# Serum bile acids and free fatty acids in human gallstone disease with Liver-Gallbladder Damp-Heat syndrome versus healthy adults

Fasting serum was collected from adults with gallstones (cholelithiasis) whom clinicians had classified under the traditional Chinese medicine pattern 'Liver-Gallbladder Damp-Heat', and from healthy adults. Bile acids and free fatty acids were quantified against calibration standards by targeted LC-MS/MS. Bile acids are made from cholesterol in the liver, conjugated to glycine or taurine, and modified by gut bacteria into secondary forms such as deoxycholic and lithocholic acid and their epimers.

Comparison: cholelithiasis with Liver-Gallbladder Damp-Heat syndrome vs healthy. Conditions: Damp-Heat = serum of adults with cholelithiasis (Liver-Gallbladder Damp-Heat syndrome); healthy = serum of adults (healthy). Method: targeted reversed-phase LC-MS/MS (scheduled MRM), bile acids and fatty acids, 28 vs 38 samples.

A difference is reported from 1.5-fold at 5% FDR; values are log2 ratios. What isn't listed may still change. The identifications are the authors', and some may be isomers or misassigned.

Of 81 compounds tested, 18 were higher and 12 lower in “Damp-Heat” than in “healthy”.

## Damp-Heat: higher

| compound | log2 ratio | replicates agreeing |
| --- | --- | --- |
| Glycocholic acid 3-sulfate | +2.4 | 21/28 |
| Glycochenodeoxycholic acid 3-sulfate | +1.6 | 23/28 |
| Deoxycholic acid 3-sulfate | +1.5 | 21/28 |
| omega-Muricholic acid | +1.3 | 23/28 |
| FA 16:1 | +1.2 | 26/28 |
| Taurodeoxycholic acid 3-sulfate | +1.1 | 20/28 |
| FA 20:2 | +0.9 | 26/28 |
| FA 19:1 | +0.9 | 26/28 |
| FA 14:1 | +0.9 | 23/28 |
| FA 20:1 | +0.9 | 26/28 |
| FA 18:1 | +0.8 | 25/28 |
| Oleic acid | +0.8 | 25/28 |
| Norcholic acid | +0.8 | 22/28 |
| Ursocholic acid | +0.7 | 25/28 |
| FA 22:2 | +0.7 | 27/28 |
| Adrenic acid | +0.7 | 24/28 |
| FA 16:0 | +0.6 | 24/28 |
| FA 12:1 | +0.6 | 23/28 |

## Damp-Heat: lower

| metabolite | log2 ratio | replicates agreeing |
| --- | --- | --- |
| beta-Ursodeoxycholic acid | -3.5 | 24/28 |
| Murideoxycholic acid | -2.8 | 24/28 |
| Isochenodeoxycholic acid | -2.6 | 24/28 |
| Chenodeoxycholic acid | -2.3 | 24/28 |
| 3-Epideoxycholic acid | -2.2 | 22/28 |
| Isodeoxycholic acid | -2.2 | 24/28 |
| Isolithocholic acid | -2.1 | 22/28 |
| Glycodeoxycholic acid | -1.3 | 20/28 |
| Allolithocholic acid | -1.3 | 20/28 |
| Lithocholic acid | -1.1 | 21/28 |
| 3-Oxochenodeoxycholic acid | -0.9 | 22/28 |
| FA 24:0 | -0.6 | 27/28 |

Several 3-sulfated bile acids, including the glycocholic, glycochenodeoxycholic and deoxycholic acid sulfates, are higher in patients; sulfation is a liver detoxification route that tends to rise when bile flow is impaired. Unconjugated chenodeoxycholic acid and a set of bacterially modified epimers (isolithocholic, isodeoxycholic, 3-epideoxycholic and murideoxycholic acid) are lower. Patients with the other common gallstone syndrome show part of the same pattern, so much of it may reflect gallstone disease in general rather than this syndrome in particular.